# RZ1A – Glycine-rich RNA-binding protein RZ1A, Arabidopsis thaliana

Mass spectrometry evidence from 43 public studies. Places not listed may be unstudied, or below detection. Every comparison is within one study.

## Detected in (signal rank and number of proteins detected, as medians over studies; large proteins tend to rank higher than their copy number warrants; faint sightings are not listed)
- mature pollen  rank 1400 of 3700 (1 study)
- leaf  rank 1400 of 3100 (6 studies, 1000 to 2100)
- embryo  rank 1100 of 1900 (1 study)
- root  rank 2200 of 6200 (2 studies, 1200 to 3100)
- cultured cells  rank 1600 of 3500 (3 studies, 1200 to 1700)
- seedling  rank 2000 of 4900 (13 studies, middle half 1300 to 2500)
- cell suspension culture  rank 2300 of 4800 (1 study)
- seed  rank 2900 of 7800 (1 study)
- whole plant  rank 2500 of 4600 (5 studies, 880 to 2800)

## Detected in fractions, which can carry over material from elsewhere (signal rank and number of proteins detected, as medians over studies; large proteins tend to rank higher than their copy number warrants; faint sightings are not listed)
- leaf, cell wall  rank 660 of 2300 (1 study)
- cell suspension culture, soluble fraction  rank 1300 of 6000 (1 study)

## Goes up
- rosette leaves of Arabidopsis thaliana Col-0 plants; combined high light and chilling stress (72 h) vs control conditions, in Col-0: 1.9-fold (n=3)
- leaves of 28-day-old Arabidopsis thaliana plants; pNHP1 line vs wild type: 2.2-fold (n=3)
- leaves of 28-day-old Arabidopsis thaliana plants; pNHP2 line vs wild type: 3-fold (n=3)
- seedlings of Arabidopsis thaliana Col-0; 150 mM NaCl for 2 days vs untreated, in Col-0: 2.6-fold (n=3)

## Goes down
- leaves of 5-week-old Arabidopsis thaliana Col-0 plants; 8 h high light vs normal light: 2.3-fold (n=4)
- seeds of Arabidopsis thaliana accession Cvi-0; imbibed (48 h) vs after-ripened seeds, monosomal fraction: 9.4-fold (n=3)
- seeds of Arabidopsis thaliana accession Cvi-0 vs seeds of Arabidopsis thaliana accession Col-0; Cvi-0 vs Col-0, imbibed seeds, polysomal fraction: 2.7-fold (n=3)
- whole seedlings of Arabidopsis thaliana Col-0 grown 3 days in the dark; 24 h white light vs 0 h (etiolated): 1.9-fold (n=3)
- whole seedlings of Arabidopsis thaliana Col-0 grown 3 days in the dark; 48 h white light vs 0 h (etiolated): 2.9-fold (n=3)
- Arabidopsis thaliana Col-0 plants; carbon starvation vs control with carbon: 4.1-fold (n=4)
- Arabidopsis thaliana Col-0 plants; nitrogen starvation vs control with nitrogen: 1.9-fold (n=4)
- Arabidopsis thaliana plants; carbon starvation vs control with carbon, in atg5 knockout: 2.6-fold (n=4)
- Arabidopsis thaliana plants; nitrogen starvation vs control with nitrogen, in atg8 nine-gene mutant: 2.8-fold (n=4)

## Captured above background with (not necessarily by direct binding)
- formaldehyde-crosslinked seedlings of Arabidopsis thaliana, snRNA pull-downs with biotinylated antisense oligonucleotides; U1 snRNA pull-down vs lacZ control oligonucleotide: quantified only in U1 snRNA (n=3)
- anti-GFP pull-downs from Arabidopsis thaliana seedlings; GFP-AGO1 pull-down vs Col-0 (no GFP) control pull-down, both after 1 h at 37°C: 9.8-fold (n=4)
- AtGRP7 RNA-bait pull-downs from nuclear protein extract of Arabidopsis thaliana seedlings vs empty-bead pull-downs from nuclear protein extract of Arabidopsis thaliana seedlings; AtGRP7 RNA bait pull-down vs empty beads: 8.8-fold (n=4)
- streptavidin pull-downs from 10-day-old Arabidopsis thaliana seedlings; ACINUS-TurboID vs TurboID-YFP control: 6.9-fold (n=3)
- streptavidin pull-downs from 10-day-old Arabidopsis thaliana seedlings; PININ-TurboID vs TurboID-YFP control: 5.2-fold (n=3)
- streptavidin pull-downs from 10-day-old Arabidopsis thaliana seedlings; SR45-TurboID vs TurboID-YFP control: 6.8-fold (n=3)
- streptavidin pull-downs from biotin-treated Arabidopsis thaliana seedlings expressing TurboID fusions; RSB-TurboID pull-down vs YFP-TurboID control: 5.3-fold (n=3)
- streptavidin bead pull-downs of nucleoplasmic extracts from aerial parts of 14-day-old Arabidopsis thaliana Col-0 plants; pri-miR159a stem-loop RNA pull-down vs empty beads: 10-fold (n=4)